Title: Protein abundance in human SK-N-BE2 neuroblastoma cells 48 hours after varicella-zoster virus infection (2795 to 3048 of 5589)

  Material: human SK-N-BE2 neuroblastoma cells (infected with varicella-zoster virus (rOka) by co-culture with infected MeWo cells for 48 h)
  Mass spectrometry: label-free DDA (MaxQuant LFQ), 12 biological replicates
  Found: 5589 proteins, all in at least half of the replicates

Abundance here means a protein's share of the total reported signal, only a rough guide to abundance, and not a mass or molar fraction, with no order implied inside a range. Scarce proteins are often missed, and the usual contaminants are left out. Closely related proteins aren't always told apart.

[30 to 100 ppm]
Symbol	Name	Matched species
AAK1	AP2-associated protein kinase 1	Homo sapiens
ABCB7	Iron-sulfur clusters transporter ABCB7, mitochondrial	Homo sapiens
ABCF3	ATP-binding cassette sub-family F member 3	Homo sapiens
ABRAXAS2	BRISC complex subunit Abraxas 2	Homo sapiens
AFG2A	ATPase family gene 2 protein homolog A	Homo sapiens
AGFG1	Arf-GAP domain and FG repeat-containing protein 1	Homo sapiens
AK4	Adenylate kinase 4, mitochondrial	Homo sapiens
AKR7A2	Aflatoxin B1 aldehyde reductase member 2	Homo sapiens
ANKFY1	Rabankyrin-5	Homo sapiens
ANO6	Anoctamin-6	Homo sapiens
ARGLU1	Arginine and glutamate-rich protein 1	Homo sapiens
ARL1	ADP-ribosylation factor-like protein 1	Homo sapiens
ARL2	ADP-ribosylation factor-like protein 2	Homo sapiens
ARPP19	cAMP-regulated phosphoprotein 19	Homo sapiens
ATP6V1F	V-type proton ATPase subunit F	Homo sapiens
BABAM2	BRISC and BRCA1-A complex member 2	Homo sapiens
BIN1	Myc box-dependent-interacting protein 1	Homo sapiens
C12orf57	Protein C10	Homo sapiens
CAMSAP1	Calmodulin-regulated spectrin-associated protein 1	Homo sapiens
CBR3	Carbonyl reductase [NADPH] 3	Homo sapiens
CCDC12	Coiled-coil domain-containing protein 12	Homo sapiens
CCDC137	Coiled-coil domain-containing protein 137	Homo sapiens
CCDC25	Coiled-coil domain-containing protein 25	Homo sapiens
CCS	Copper chaperone for superoxide dismutase	Homo sapiens
CD276	CD276 antigen	Homo sapiens
CDS2	Phosphatidate cytidylyltransferase 2	Homo sapiens
CENPB	Major centromere autoantigen B	Homo sapiens
CEP55	Centrosomal protein of 55 kDa	Homo sapiens
CHMP7	Charged multivesicular body protein 7	Homo sapiens
CLASP2	CLIP-associating protein 2	Homo sapiens
COIL	Coilin	Homo sapiens
COPG2	Coatomer subunit gamma-2	Homo sapiens
CPSF4	Cleavage and polyadenylation specificity factor subunit 4	Homo sapiens
CREB1	Cyclic AMP-responsive element-binding protein 1	Homo sapiens
CWC22	Pre-mRNA-splicing factor CWC22 homolog	Homo sapiens
DAXX	Death domain-associated protein 6	Homo sapiens
DBT	Lipoamide acyltransferase component of branched-chain alpha-keto acid dehydrogenase complex, mitochondrial	Homo sapiens
DDRGK1	DDRGK domain-containing protein 1	Homo sapiens
DNAAF5	Dynein axonemal assembly factor 5	Homo sapiens
DPM3	Dolichol-phosphate mannosyltransferase subunit 3	Homo sapiens
DR1	Protein Dr1	Homo sapiens
DRG2	Developmentally-regulated GTP-binding protein 2	Homo sapiens
DSP	Desmoplakin	Homo sapiens
ECH1	Delta(3,5)-Delta(2,4)-dienoyl-CoA isomerase, mitochondrial	Homo sapiens
EIPR1	EARP and GARP complex-interacting protein 1	Homo sapiens
EMC7	Endoplasmic reticulum membrane protein complex subunit 7	Homo sapiens
ERI1	3'-5' exoribonuclease 1	Homo sapiens
ERLIN1	Erlin-1	Homo sapiens
EXOC1	Exocyst complex component 1	Homo sapiens
FAHD1	Oxaloacetate tautomerase FAHD1, mitochondrial	Homo sapiens
FAR1	Fatty acyl-CoA reductase 1	Homo sapiens
FECH	Ferrochelatase, mitochondrial	Homo sapiens
FLII	Protein flightless-1 homolog	Homo sapiens
FNTA	Protein farnesyltransferase/geranylgeranyltransferase type-1 subunit alpha	Homo sapiens
GAL	Galanin peptides	Homo sapiens
GFM2	Ribosome-releasing factor 2, mitochondrial	Homo sapiens
GGPS1	Geranylgeranyl pyrophosphate synthase	Homo sapiens
GNPNAT1	Glucosamine 6-phosphate N-acetyltransferase	Homo sapiens
GOLGA5	Golgin subfamily A member 5	Homo sapiens
GTF2E2	Transcription initiation factor IIE subunit beta	Homo sapiens
GYG1	Glycogenin-1	Homo sapiens
HAX1	HCLS1-associated protein X-1	Homo sapiens
HCCS	Holocytochrome c-type synthase	Homo sapiens
HSBP1	Heat shock factor-binding protein 1	Homo sapiens
HYPK	Huntingtin-interacting protein K	Homo sapiens
IGFBP2	Insulin-like growth factor-binding protein 2	Homo sapiens
INTS11	Integrator complex subunit 11	Homo sapiens
INTS6	Integrator complex subunit 6	Homo sapiens
IRGQ	Immunity-related GTPase family Q protein	Homo sapiens
KPNA3	Importin subunit alpha-4	Homo sapiens
L2HGDH	L-2-hydroxyglutarate dehydrogenase, mitochondrial	Homo sapiens
LAMP2	Lysosome-associated membrane glycoprotein 2	Homo sapiens
LAMTOR3	Ragulator complex protein LAMTOR3	Homo sapiens
LDB1	LIM domain-binding protein 1	Homo sapiens
LEMD3	Inner nuclear membrane protein Man1	Homo sapiens
LLGL1	Lethal(2) giant larvae protein homolog 1	Homo sapiens
LLPH	Protein LLP homolog	Homo sapiens
LPCAT1	Lysophosphatidylcholine acyltransferase 1	Homo sapiens
LRWD1	Leucine-rich repeat and WD repeat-containing protein 1	Homo sapiens
MAP2K6	Dual specificity mitogen-activated protein kinase kinase 6	Homo sapiens
MAP4K5	Mitogen-activated protein kinase kinase kinase kinase 5	Homo sapiens
MAPK8/MAPK10	Mitogen-activated protein kinase 8	Homo sapiens
MAPRE3	Microtubule-associated protein RP/EB family member 3	Homo sapiens
MCRIP1	Mapk-regulated corepressor-interacting protein 1	Homo sapiens
METTL1	tRNA (guanine-N(7)-)-methyltransferase	Homo sapiens
MFN1	Mitofusin-1	Homo sapiens
MMAB	Corrinoid adenosyltransferase MMAB	Homo sapiens
MOV10	Helicase MOV-10	Homo sapiens
MRM1	rRNA methyltransferase 1, mitochondrial	Homo sapiens
MRPL18	Large ribosomal subunit protein uL18m	Homo sapiens
MRPL2	Large ribosomal subunit protein uL2m	Homo sapiens
MRPL32	Large ribosomal subunit protein bL32m	Homo sapiens
MRPL41	Large ribosomal subunit protein mL41	Homo sapiens
MRPS17	Small ribosomal subunit protein uS17m	Homo sapiens
MTNAP1	Mitochondrial nucleoid-associated protein 1	Homo sapiens
MVK	Mevalonate kinase	Homo sapiens
MYT1	Myelin transcription factor 1	Homo sapiens
NAGK	N-acetyl-D-glucosamine kinase	Homo sapiens
NCAPG2	Condensin-2 complex subunit G2	Homo sapiens
NCBP3	Nuclear cap-binding protein subunit 3	Homo sapiens
NDUFA4	Cytochrome c oxidase subunit NDUFA4	Homo sapiens
NDUFAF4	NADH dehydrogenase [ubiquinone] 1 alpha subcomplex assembly factor 4	Homo sapiens
NME7	Nucleoside diphosphate kinase homolog 7	Homo sapiens
NT5DC1	5'-nucleotidase domain-containing protein 1	Homo sapiens
ORC2	Origin recognition complex subunit 2	Homo sapiens
ORF30	ORF30	Varicella-zoster virus
ORF35	Protein UL24 homolog	Varicella-zoster virus
ORF52	DNA helicase/primase complex-associated protein	Varicella-zoster virus
PARN	Poly(A)-specific ribonuclease PARN	Homo sapiens
PBX3	Pre-B-cell leukemia transcription factor 3	Homo sapiens
PDCD10	Programmed cell death protein 10	Homo sapiens
PDE12	2',5'-phosphodiesterase 12	Homo sapiens
PIGT	GPI-anchor transamidase component PIGT	Homo sapiens
PIK3C2A	Phosphatidylinositol 4-phosphate 3-kinase C2 domain-containing subunit alpha	Homo sapiens
PIP4K2B	Phosphatidylinositol 5-phosphate 4-kinase type-2 beta	Homo sapiens
POLR3C	DNA-directed RNA polymerase III subunit RPC3	Homo sapiens
PPM1E	Protein phosphatase 1E	Homo sapiens
PRIM1	DNA primase small subunit	Homo sapiens
PRKCI	Protein kinase C iota type	Homo sapiens
PRRC1	Protein PRRC1	Homo sapiens
PRSS12	Neurotrypsin	Homo sapiens
PUM2	Pumilio homolog 2	Homo sapiens
PURB	Transcriptional regulator protein Pur-beta	Homo sapiens
QSOX2	Sulfhydryl oxidase 2	Homo sapiens
RB1	Retinoblastoma-associated protein	Homo sapiens
RBM7	RNA-binding protein 7	Homo sapiens
RBX1	E3 ubiquitin-protein ligase RBX1	Homo sapiens
RCOR2	REST corepressor 2	Homo sapiens
RHEB	GTP-binding protein Rheb	Homo sapiens
RIC8A	Chaperone Ric-8A	Homo sapiens
RPP30	Ribonuclease P protein subunit p30	Homo sapiens
RSRC2	Arginine/serine-rich coiled-coil protein 2	Homo sapiens
RTCA	RNA 3'-terminal phosphate cyclase	Homo sapiens
SAP130	Histone deacetylase complex subunit SAP130	Homo sapiens
SBNO1	Protein strawberry notch homolog 1	Homo sapiens
SCARB1	Scavenger receptor class B member 1	Homo sapiens
SCML2	Sex comb on midleg-like protein 2	Homo sapiens
SCYL1	N-terminal kinase-like protein	Homo sapiens
SEC62	Translocation protein SEC62	Homo sapiens
SELENOI	Ethanolaminephosphotransferase 1	Homo sapiens
SMYD3	Histone-lysine N-methyltransferase SMYD3	Homo sapiens
SOAT1	Sterol O-acyltransferase 1	Homo sapiens
SORBS2	Sorbin and SH3 domain-containing protein 2	Homo sapiens
SPC24	Kinetochore protein Spc24	Homo sapiens
SPC25	Kinetochore protein Spc25	Homo sapiens
SPCS3	Signal peptidase complex subunit 3	Homo sapiens
SRC	Proto-oncogene tyrosine-protein kinase Src	Homo sapiens
SRP19	Signal recognition particle 19 kDa protein	Homo sapiens
STUB1	E3 ubiquitin-protein ligase CHIP	Homo sapiens
STX7	Syntaxin-7	Homo sapiens
SUGP1	SURP and G-patch domain-containing protein 1	Homo sapiens
SURF6	Surfeit locus protein 6	Homo sapiens
SYAP1	Synapse-associated protein 1	Homo sapiens
SYN1	Synapsin-1	Homo sapiens
SYN2	Synapsin-2	Homo sapiens
THOC7	THO complex subunit 7	Homo sapiens
TIMM8A	Mitochondrial import inner membrane translocase subunit Tim8 A	Homo sapiens
TKFC	Triokinase/FMN cyclase	Homo sapiens
TMA16	Translation machinery-associated protein 16	Homo sapiens
TMED4	Transmembrane emp24 domain-containing protein 4	Homo sapiens
TMEM109	Voltage-gated monoatomic cation channel TMEM109	Homo sapiens
TMEM11	Transmembrane protein 11, mitochondrial	Homo sapiens
TMEM201	Transmembrane protein 201	Homo sapiens
TMEM70	Transmembrane protein 70, mitochondrial	Homo sapiens
TMEM97	Sigma intracellular receptor 2	Homo sapiens
TNKS1BP1	182 kDa tankyrase-1-binding protein	Homo sapiens
TRIM2	Tripartite motif-containing protein 2	Homo sapiens
TRMT2A	tRNA (uracil-5-)-methyltransferase homolog A	Homo sapiens
TTC1	Tetratricopeptide repeat protein 1	Homo sapiens
TTK	Dual specificity protein kinase TTK	Homo sapiens
TUBGCP2	Gamma-tubulin complex component 2	Homo sapiens
TXN2	Thioredoxin, mitochondrial	Homo sapiens
UAP1	UDP-N-acetylhexosamine pyrophosphorylase	Homo sapiens
UBE3C	Ubiquitin-protein ligase E3C	Homo sapiens
UFC1	Ubiquitin-fold modifier-conjugating enzyme 1	Homo sapiens
UPF2	Regulator of nonsense transcripts 2	Homo sapiens
USP3	Ubiquitin carboxyl-terminal hydrolase 3	Homo sapiens
USP48	Ubiquitin carboxyl-terminal hydrolase 48	Homo sapiens
VPS11	Vacuolar protein sorting-associated protein 11 homolog	Homo sapiens
VPS33B	Vacuolar protein sorting-associated protein 33B	Homo sapiens
VPS51	Vacuolar protein sorting-associated protein 51 homolog	Homo sapiens
WASF1	Actin-binding protein WASF1	Homo sapiens
WDR55	WD repeat-containing protein 55	Homo sapiens
WDR76	WD repeat-containing protein 76	Homo sapiens
WNK1	Serine/threonine-protein kinase WNK1	Homo sapiens
WRN	Bifunctional 3'-5' exonuclease/ATP-dependent helicase WRN	Homo sapiens
ZC3HAV1L	Zinc finger CCCH-type antiviral protein 1-like	Homo sapiens
ZFPL1	Zinc finger protein-like 1	Homo sapiens

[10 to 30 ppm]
Symbol	Name
ACTR10	Actin-related protein 10
ADAM10	Disintegrin and metalloproteinase domain-containing protein 10
ALKBH2	DNA oxidative demethylase ALKBH2
ARFIP2	Arfaptin-2
ATOX1	Copper transport protein ATOX1
BNIP1	Vesicle transport protein SEC20
CDK9	Cyclin-dependent kinase 9
CSNK1E	Casein kinase I isoform epsilon
DICER1	Endoribonuclease Dicer
DIS3L2	DIS3-like exonuclease 2
DMAP1	DNA methyltransferase 1-associated protein 1
DUSP12	Dual specificity protein phosphatase 12
ELOA	Elongin-A
ESYT2	Extended synaptotagmin-2
EXOSC7	Exosome complex component RRP42
FAM114A2	Protein FAM114A2
GINS2	DNA replication complex GINS protein PSF2
GPT2	Alanine aminotransferase 2
GRN	Progranulin
GUK1	Guanylate kinase
HEXB	Beta-hexosaminidase subunit beta
IAH1	Isoamyl acetate-hydrolyzing esterase 1 homolog
IFT27	Intraflagellar transport protein 27 homolog
IGBP1	Immunoglobulin-binding protein 1
INTS10	Integrator complex subunit 10
IRF2BPL	Probable E3 ubiquitin-protein ligase IRF2BPL
ISG20L2	Interferon-stimulated 20 kDa exonuclease-like 2
KIF18B	Kinesin-like protein KIF18B
KLHL13/KLHL9	Kelch-like protein 13
LSG1	Large subunit GTPase 1 homolog
M6PR	Cation-dependent mannose-6-phosphate receptor
MAP7D1	MAP7 domain-containing protein 1
MCM3AP	Germinal-center associated nuclear protein
MED24	Mediator of RNA polymerase II transcription subunit 24
MFF	Mitochondrial fission factor
MRM3	rRNA methyltransferase 3, mitochondrial
MRPL20	Large ribosomal subunit protein bL20m
MT-CO1	Cytochrome c oxidase subunit 1
NCS1	Neuronal calcium sensor 1
NEK9	Serine/threonine-protein kinase Nek9
NOSIP	Nitric oxide synthase-interacting protein
NUDCD2	NudC domain-containing protein 2
NUMB	Protein numb homolog
PEA15	Astrocytic phosphoprotein PEA-15
PIK3R4	Phosphoinositide 3-kinase regulatory subunit 4
PLD3	5'-3' exonuclease PLD3
PLS1	Plastin-1
POGLUT1	Protein O-glucosyltransferase 1
POLE	DNA polymerase epsilon catalytic subunit A
PRAF2	PRA1 family protein 2
RABEP1	Rab GTPase-binding effector protein 1
RAC3	Ras-related C3 botulinum toxin substrate 3
RELA	Transcription factor p65
RRAGA/RRAGB	Ras-related GTP-binding protein A
SCAF11	Protein SCAF11
SDAD1	Protein SDA1 homolog
SPRYD4	SPRY domain-containing protein 4
STT3B	Dolichyl-diphosphooligosaccharide--protein glycosyltransferase subunit STT3B
TCF20	Transcription factor 20
TMOD2	Tropomodulin-2
UFSP2	Ufm1-specific protease 2
VAC14	Protein VAC14 homolog
WASHC2A/WASHC2C	WASH complex subunit 2A
WDR11	WD repeat-containing protein 11
XRN1	5'-3' exoribonuclease 1
YJU2	Splicing factor YJU2